== Protein abundance in Sulfolobus acidocaldarius biofilm cells grown without solvent (rows 1–120 of 1201) ==

Sulfolobus acidocaldarius is a crenarchaeon that grows best near 80°C and pH 2 to 3. Strain DSM 639 was grown for four days as a biofilm on the bottom of Petri dishes at 76°C in acidic Brock medium with NZ-amine and glucose. No 1-butanol was added, so these cells are the untreated reference in a study of how the organism responds to organic solvent stress. The scraped biofilm cells were lysed by sonication, and the soluble proteins were labelled with an isobaric tag for quantification.

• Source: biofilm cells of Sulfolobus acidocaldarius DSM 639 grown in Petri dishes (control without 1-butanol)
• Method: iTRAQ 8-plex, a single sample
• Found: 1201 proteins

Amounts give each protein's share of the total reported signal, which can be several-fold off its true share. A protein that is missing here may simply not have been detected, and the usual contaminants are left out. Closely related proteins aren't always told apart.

{"Rank": 1, "Gene name": "thsB", "Accession": "Q9V2T4", "Protein": "Thermosome subunit beta", "Share (%)": 1.7}
{"Rank": 2, "Gene name": "sav", "Accession": "Q07590", "Protein": "Protein SAV", "Share (%)": 1.4}
{"Rank": 3, "Gene name": "thsA", "Accession": "Q9V2T5", "Protein": "Thermosome subunit alpha", "Share (%)": 1.3}
{"Rank": 4, "Gene name": "Saci_0155", "Accession": "Q4JCA3", "Protein": "glutamate dehydrogenase (NADP+)", "Share (%)": 0.87}
{"Rank": 5, "Gene name": "mdh", "Accession": "P11386", "Protein": "Malate dehydrogenase", "Share (%)": 0.81}
{"Rank": 6, "Gene name": "tuf", "Accession": "P17196", "Protein": "Elongation factor 1-alpha", "Share (%)": 0.8}
{"Rank": 7, "Gene name": "Saci_1323", "Accession": "Q4J972", "Protein": "Conserved Crenarchaeal protein", "Share (%)": 0.74}
{"Rank": 8, "Gene name": "Saci_0064", "Accession": "P13123", "Protein": "DNA-binding protein 7d", "Share (%)": 0.67}
{"Rank": 9, "Gene name": "atpB", "Accession": "Q4J8L8", "Protein": "A-type ATP synthase subunit B", "Share (%)": 0.67}
{"Rank": 10, "Gene name": "Saci_1637", "Accession": "Q4J8D0", "Protein": "Phenylalanyl-tRNA synthetase, B3/B4 tRNA-binding domain", "Share (%)": 0.66}
{"Rank": 11, "Gene name": "rpo2", "Accession": "P11513", "Protein": "DNA-directed RNA polymerase subunit Rpo2", "Share (%)": 0.61}
{"Rank": 12, "Gene name": "Saci_0671", "Accession": "Q4JAX4", "Protein": "Bifunctional fructose-bisphosphate aldolase/fructose-bisphosphatase", "Share (%)": 0.59}
{"Rank": 13, "Gene name": "Saci_2203", "Accession": "Q4J6U3", "Protein": "sulfate adenylyltransferase", "Share (%)": 0.59}
{"Rank": 14, "Gene name": "thi4", "Accession": "Q4JAF8", "Protein": "Thiamine thiazole synthase", "Share (%)": 0.56}
{"Rank": 15, "Gene name": "Saci_1205", "Accession": "Q4J9H9", "Protein": "Conserved protein", "Share (%)": 0.56}
{"Rank": 16, "Gene name": "cutA", "Accession": "Q4J6M3", "Protein": "Glyceraldehyde dehydrogenase large chain", "Share (%)": 0.54}
{"Rank": 17, "Gene name": "Saci_1215", "Accession": "Q4J9G9", "Protein": "CRISPR-associated DxTHG protein", "Share (%)": 0.53}
{"Rank": 18, "Gene name": "Saci_0773", "Accession": "F2Z6A6", "Protein": "vesicle-fusing ATPase (CDC48)", "Share (%)": 0.47}
{"Rank": 19, "Gene name": "Saci_1266", "Accession": "Q4J9C0", "Protein": "succinate-CoA ligase (ADP-forming), subunit alpha", "Share (%)": 0.47}
{"Rank": 20, "Gene name": "Saci_0333", "Accession": "Q4JBT0", "Protein": "DUF1641 domain-containing protein", "Share (%)": 0.45}
{"Rank": 21, "Gene name": "Saci_0231", "Accession": "Q4JC29", "Protein": "ferritin-like protein", "Share (%)": 0.45}
{"Rank": 22, "Gene name": "Saci_0209", "Accession": "Q4JC51", "Protein": "2-oxoacid oxidoreductase (ferredoxin), subunit KorA", "Share (%)": 0.45}
{"Rank": 23, "Gene name": "fusA", "Accession": "P23112", "Protein": "Elongation factor 2", "Share (%)": 0.44}
{"Rank": 24, "Gene name": "Saci_0315", "Accession": "Q4JBU8", "Protein": "electron transfer flavoprotein subunit beta", "Share (%)": 0.44}
{"Rank": 25, "Gene name": "Saci_2191", "Accession": "Q4J6V4", "Protein": "isocitrate lyase", "Share (%)": 0.43}
{"Rank": 26, "Gene name": "pgk", "Accession": "Q4J939", "Protein": "Phosphoglycerate kinase", "Share (%)": 0.42}
{"Rank": 27, "Gene name": "atpD", "Accession": "Q4J8L7", "Protein": "A-type ATP synthase subunit D", "Share (%)": 0.41}
{"Rank": 28, "Gene name": "Saci_1726", "Accession": "Q4J855", "Protein": "formyl-CoA transferase", "Share (%)": 0.41}
{"Rank": 29, "Gene name": "Saci_2281", "Accession": "Q4J6L3", "Protein": "acetolactate synthase", "Share (%)": 0.4}
{"Rank": 30, "Gene name": "ahcY", "Accession": "Q4JAZ7", "Protein": "Adenosylhomocysteinase", "Share (%)": 0.39}
{"Rank": 31, "Gene name": "Saci_1223", "Accession": "Q4J9G1", "Protein": "Transcriptional regulator, contains HTH domain", "Share (%)": 0.39}
{"Rank": 32, "Gene name": "Saci_1009", "Accession": "Q4JA14", "Protein": "glyceraldehyde dehydrogenase (FAD-containing), large chain", "Share (%)": 0.38}
{"Rank": 33, "Gene name": "Saci_1419", "Accession": "Q4J8Y2", "Protein": "inositol-3-phosphate synthase", "Share (%)": 0.38}
{"Rank": 34, "Gene name": "Saci_0316", "Accession": "Q4JBU7", "Protein": "electron transfer flavoprotein-quinone oxidoreductase", "Share (%)": 0.37}
{"Rank": 35, "Gene name": "Saci_1359", "Accession": "Q4J936", "Protein": "hydroxymethylglutaryl-CoA reductase (NADPH)", "Share (%)": 0.36}
{"Rank": 36, "Gene name": "rpo1N", "Accession": "P11512", "Protein": "DNA-directed RNA polymerase subunit Rpo1N", "Share (%)": 0.36}
{"Rank": 37, "Gene name": "Saci_0212", "Accession": "Q4JC48", "Protein": "CBS domain protein", "Share (%)": 0.35}
{"Rank": 38, "Gene name": "Saci_0862", "Accession": "Q4JAF0", "Protein": "glycine-tRNA ligase", "Share (%)": 0.35}
{"Rank": 39, "Gene name": "Saci_2286", "Accession": "Q4J6K9", "Protein": "enoyl-CoA hydratase/2-(1,2-epoxy-1,2-dihydrophenyl)acetyl-CoA isomerase, subunit I", "Share (%)": 0.34}
{"Rank": 40, "Gene name": "Saci_0290", "Accession": "Q4JBX3", "Protein": "electron transfer flavoprotein subunit beta", "Share (%)": 0.34}
{"Rank": 41, "Gene name": "rpl4", "Accession": "Q4JB41", "Protein": "Large ribosomal subunit protein uL4", "Share (%)": 0.34}
{"Rank": 42, "Gene name": "Saci_1379", "Accession": "Q4J919", "Protein": "Zn-finger protein", "Share (%)": 0.34}
{"Rank": 43, "Gene name": "Saci_0372", "Accession": "Q4JBP1", "Protein": "Sulfolobus solfataricus aminopeptidase", "Share (%)": 0.34}
{"Rank": 44, "Gene name": "Saci_0243", "Accession": "Q4JC19", "Protein": "citrate-/2-methylcitrate synthase", "Share (%)": 0.33}
{"Rank": 45, "Gene name": "purT", "Accession": "Q4JC46", "Protein": "Formate-dependent phosphoribosylglycinamide formyltransferase", "Share (%)": 0.32}
{"Rank": 46, "Gene name": "ndk", "Accession": "Q4JAV3", "Protein": "Nucleoside diphosphate kinase", "Share (%)": 0.32}
{"Rank": 47, "Gene name": "Saci_2160", "Accession": "Q4J6Y1", "Protein": "RecB-nuclease fused to coiled-coil domain", "Share (%)": 0.32}
{"Rank": 48, "Gene name": "Saci_1196", "Accession": "Q4J9I7", "Protein": "CBS domain-containing protein", "Share (%)": 0.32}
{"Rank": 49, "Gene name": "Saci_1212", "Accession": "Q4J9H2", "Protein": "AbrB family transcriptional regulator", "Share (%)": 0.32}
{"Rank": 50, "Gene name": "Saci_1718", "Accession": "Q4J857", "Protein": "carboxymethylenebutenolidase", "Share (%)": 0.32}
{"Rank": 51, "Gene name": "rps10", "Accession": "P17199", "Protein": "Small ribosomal subunit protein uS10", "Share (%)": 0.31}
{"Rank": 52, "Gene name": "Saci_0122", "Accession": "Q4JCD3", "Protein": "Fumarate hydratase class II", "Share (%)": 0.31}
{"Rank": 53, "Gene name": "Saci_0331", "Accession": "Q4JBT2", "Protein": "Sulfide:quinone oxidoreductase", "Share (%)": 0.31}
{"Rank": 54, "Gene name": "Saci_2375", "Accession": "Q4J6C9", "Protein": "isocitrate-homoisocitrate dehydrogenase", "Share (%)": 0.31}
{"Rank": 55, "Gene name": "Saci_1203", "Accession": "Q4J9I0", "Protein": "chaperonin ATPase (thermosome subunit alpha)", "Share (%)": 0.3}
{"Rank": 56, "Gene name": "dnaG", "Accession": "Q4JCH7", "Protein": "DNA primase DnaG", "Share (%)": 0.3}
{"Rank": 57, "Gene name": "Saci_1875", "Accession": "Q4J7Q1", "Protein": "CRISPR associated protein Cas10d, large subunit of Type I-D system effector complex, contains HD family nuclease", "Share (%)": 0.3}
{"Rank": 58, "Gene name": "Saci_1347", "Accession": "F2Z5Z2", "Protein": "Nucleolar protein 56", "Share (%)": 0.3}
{"Rank": 59, "Gene name": "rpl29", "Accession": "Q4JB47", "Protein": "Large ribosomal subunit protein uL29", "Share (%)": 0.29}
{"Rank": 60, "Gene name": "Saci_2306", "Accession": "Q4J6I9", "Protein": "2-oxoacid oxidoreductase (ferredoxin), subunit alpha", "Share (%)": 0.29}
{"Rank": 61, "Gene name": "rpl10e", "Accession": "Q4JC84", "Protein": "Large ribosomal subunit protein uL16", "Share (%)": 0.29}
{"Rank": 62, "Gene name": "leuS1", "Accession": "Q4JBP0", "Protein": "Leucine--tRNA ligase 1", "Share (%)": 0.29}
{"Rank": 63, "Gene name": "rps6e", "Accession": "Q4JAI1", "Protein": "Small ribosomal subunit protein eS6", "Share (%)": 0.29}
{"Rank": 64, "Gene name": "Saci_1308", "Accession": "Q4J984", "Protein": "Short-chain alcohol dehydrogenase", "Share (%)": 0.29}
{"Rank": 65, "Gene name": "valS", "Accession": "Q4J8X1", "Protein": "Valine--tRNA ligase", "Share (%)": 0.29}
{"Rank": 66, "Gene name": "Saci_2344", "Accession": "Q4J6F5", "Protein": "NADH dehydrogenase subunit D", "Share (%)": 0.29}
{"Rank": 67, "Gene name": "Saci_0916", "Accession": "Q4JAA1", "Protein": "glyceraldehyde dehydrogenase (FAD-containing), medium chain", "Share (%)": 0.28}
{"Rank": 68, "Gene name": "pdxT", "Accession": "Q4J8L2", "Protein": "Pyridoxal 5'-phosphate synthase subunit PdxT", "Share (%)": 0.28}
{"Rank": 69, "Gene name": "Saci_1411", "Accession": "Q4J8Z0", "Protein": "aspartate- semialdehyde dehydrogenase", "Share (%)": 0.28}
{"Rank": 70, "Gene name": "Saci_0292", "Accession": "Q4JBX1", "Protein": "electron transfer flavoprotein-quinone oxidoreductase", "Share (%)": 0.28}
{"Rank": 71, "Gene name": "Saci_0552", "Accession": "Q4JB82", "Protein": "RuvB-like helicase 2", "Share (%)": 0.28}
{"Rank": 72, "Gene name": "Saci_1087", "Accession": "Q4J9T9", "Protein": "Alcohol dehydrogenase, iron-type/glycerol dehydrogenase", "Share (%)": 0.27}
{"Rank": 73, "Gene name": "Saci_1110", "Accession": "Q4J9R8", "Protein": "Metal-dependent hydrolase of the beta-lactamase superfamily II", "Share (%)": 0.27}
{"Rank": 74, "Gene name": "Saci_1662", "Accession": "Q4J8A9", "Protein": "Predicted transporter of the RND superfamily", "Share (%)": 0.27}
{"Rank": 75, "Gene name": "Saci_1265", "Accession": "Q4J9C1", "Protein": "succinate-CoA ligase (ADP-forming), subunit beta", "Share (%)": 0.26}
{"Rank": 76, "Gene name": "slaA", "Accession": "Q4J6E5", "Protein": "S-layer protein A", "Share (%)": 0.26}
{"Rank": 77, "Gene name": "Saci_2300", "Accession": "Q4J6J5", "Protein": "NADH oxidase (H2O2-forming)", "Share (%)": 0.26}
{"Rank": 78, "Gene name": "pheT", "Accession": "Q4J8Q0", "Protein": "Phenylalanine--tRNA ligase beta subunit", "Share (%)": 0.26}
{"Rank": 79, "Gene name": "rps5", "Accession": "O05641", "Protein": "Small ribosomal subunit protein uS5", "Share (%)": 0.26}
{"Rank": 80, "Gene name": "Saci_0806", "Accession": "Q4JAK3", "Protein": "Phosphoglucomutase/phosphomannomutase", "Share (%)": 0.25}
{"Rank": 81, "Gene name": "Saci_0166", "Accession": "Q4JC93", "Protein": "L-glutamate gamma-semialdehyde dehydrogenase", "Share (%)": 0.25}
{"Rank": 82, "Gene name": "adkA", "Accession": "P35028", "Protein": "Adenylate kinase", "Share (%)": 0.25}
{"Rank": 83, "Gene name": "pdxS", "Accession": "Q4J8L3", "Protein": "Pyridoxal 5'-phosphate synthase subunit PdxS", "Share (%)": 0.25}
{"Rank": 84, "Gene name": "Saci_1125", "Accession": "Q4J9Q3", "Protein": "peroxiredoxin", "Share (%)": 0.25}
{"Rank": 85, "Gene name": "Saci_2135", "Accession": "Q4J718", "Protein": "Restriction endonuclease type II-like protein", "Share (%)": 0.25}
{"Rank": 86, "Gene name": "Saci_0768", "Accession": "Q4JAN8", "Protein": "aspartate-tRNAAsn ligase", "Share (%)": 0.25}
{"Rank": 87, "Gene name": "Saci_0369", "Accession": "Q4JBP4", "Protein": "5-oxoprolinase (ATP-hydrolysing) subunit A", "Share (%)": 0.25}
{"Rank": 88, "Gene name": "metE", "Accession": "Q4JAI4", "Protein": "Methionine synthase", "Share (%)": 0.25}
{"Rank": 89, "Gene name": "Saci_0609", "Accession": "Q4JB28", "Protein": "Exosome complex exonuclease Rrp42", "Share (%)": 0.24}
{"Rank": 90, "Gene name": "Saci_0291", "Accession": "Q4JBX2", "Protein": "electron transfer flavoprotein subunit alpha", "Share (%)": 0.24}
{"Rank": 91, "Gene name": "apgM", "Accession": "Q4JAH5", "Protein": "2,3-bisphosphoglycerate-independent phosphoglycerate mutase", "Share (%)": 0.24}
{"Rank": 92, "Gene name": "Saci_0600", "Accession": "Q4JB37", "Protein": "3-isopropylmalate dehydrogenase", "Share (%)": 0.24}
{"Rank": 93, "Gene name": "Saci_0763", "Accession": "Q4JAP2", "Protein": "Acetolactate synthase large subunit", "Share (%)": 0.24}
{"Rank": 94, "Gene name": "Saci_1666", "Accession": "Q4J8A5", "Protein": "Membrane associated Fe-S oxidoreductase subunit", "Share (%)": 0.23}
{"Rank": 95, "Gene name": "Saci_1573", "Accession": "Q4J8J5", "Protein": "HTH domain containing transcriptional regulator", "Share (%)": 0.23}
{"Rank": 96, "Gene name": "Saci_0101", "Accession": "Q4JCF3", "Protein": "AbrB family transcriptional regulator", "Share (%)": 0.23}
{"Rank": 97, "Gene name": "Saci_1471", "Accession": "Q4J8T8", "Protein": "Phosphate uptake regulator", "Share (%)": 0.23}
{"Rank": 98, "Gene name": "Saci_2272", "Accession": "Q4J6M4", "Protein": "Sulerythrin", "Share (%)": 0.23}
{"Rank": 99, "Gene name": "Saci_0982", "Accession": "Q4JA37", "Protein": "succinate dehydrogenase flavoprotein subunit", "Share (%)": 0.23}
{"Rank": 100, "Gene name": "Saci_1750", "Accession": "Q4J825", "Protein": "Conserved protein", "Share (%)": 0.23}
{"Rank": 101, "Gene name": "Saci_0262", "Accession": "Q4JC01", "Protein": "acetyl/propionyl-CoA carboxylase beta chain", "Share (%)": 0.23}
{"Rank": 102, "Gene name": "rpl13", "Accession": "P39473", "Protein": "Large ribosomal subunit protein uL13", "Share (%)": 0.23}
{"Rank": 103, "Gene name": "mat", "Accession": "Q4JAL1", "Protein": "S-adenosylmethionine synthase", "Share (%)": 0.23}
{"Rank": 104, "Gene name": "Saci_0385", "Accession": "Q4JBM8", "Protein": "3-hydroxyisobutyrate dehydrogenase", "Share (%)": 0.22}
{"Rank": 105, "Gene name": "Saci_0183", "Accession": "Q4JC77", "Protein": "3-deoxy-7-phosphoheptulonate synthase", "Share (%)": 0.22}
{"Rank": 106, "Gene name": "Saci_2218", "Accession": "Q4J6S7", "Protein": "3-hydroxyacyl-CoA dehydrogenase", "Share (%)": 0.22}
{"Rank": 107, "Gene name": "rrp41", "Accession": "Q4JB27", "Protein": "Exosome complex component Rrp41", "Share (%)": 0.22}
{"Rank": 108, "Gene name": "eif5a", "Accession": "P28461", "Protein": "Translation initiation factor 5A", "Share (%)": 0.22}
{"Rank": 109, "Gene name": "rpl3", "Accession": "Q4JB40", "Protein": "Large ribosomal subunit protein uL3", "Share (%)": 0.22}
{"Rank": 110, "Gene name": "rpo1C", "Accession": "P11514", "Protein": "DNA-directed RNA polymerase subunit Rpo1C", "Share (%)": 0.21}
{"Rank": 111, "Gene name": "Saci_1743", "Accession": "Q4J832", "Protein": "benzoylformate decarboxylase", "Share (%)": 0.21}
{"Rank": 112, "Gene name": "Saci_1115", "Accession": "Q4J9R3", "Protein": "acrylyl-CoA reductase (NADPH)", "Share (%)": 0.21}
{"Rank": 113, "Gene name": "pina", "Accession": "Q4J8K8", "Protein": "Holliday junction branch migration ATPase PINA", "Share (%)": 0.21}
{"Rank": 114, "Gene name": "Saci_2294", "Accession": "Q4J6K2", "Protein": "4-hydroxyphenylacetate 3-monooxygenase", "Share (%)": 0.2}
{"Rank": 115, "Gene name": "rpl15", "Accession": "O05643", "Protein": "Large ribosomal subunit protein uL15", "Share (%)": 0.2}
{"Rank": 116, "Gene name": "rps28e", "Accession": "Q4JAV1", "Protein": "Small ribosomal subunit protein eS28", "Share (%)": 0.2}
{"Rank": 117, "Gene name": "alaS", "Accession": "P35029", "Protein": "Alanine--tRNA ligase", "Share (%)": 0.2}
{"Rank": 118, "Gene name": "Saci_2255", "Accession": "Q4J6N9", "Protein": "acetolactate synthase, large subunit", "Share (%)": 0.2}
{"Rank": 119, "Gene name": "Saci_1028", "Accession": "Q4JA07", "Protein": "4-aminobutyrate-2-aminotransferase or related aminotransferase", "Share (%)": 0.2}
{"Rank": 120, "Gene name": "Saci_0362", "Accession": "P13125", "Protein": "DNA-binding protein 7e", "Share (%)": 0.2}

Both subunits of the thermosome, the archaeal group II chaperonin, are among the three most abundant proteins, as is typical for hyperthermophilic archaea. Other highly ranked proteins are the small chromatin protein DNA-binding protein 7d, elongation factors 1-alpha and 2, and subunits of the A-type ATP synthase. Central metabolism is also well represented, including glutamate dehydrogenase, malate dehydrogenase, the bifunctional fructose-bisphosphate aldolase/phosphatase and phosphoglycerate kinase. Values are each protein's share of the total protein signal in the sample, not absolute amounts.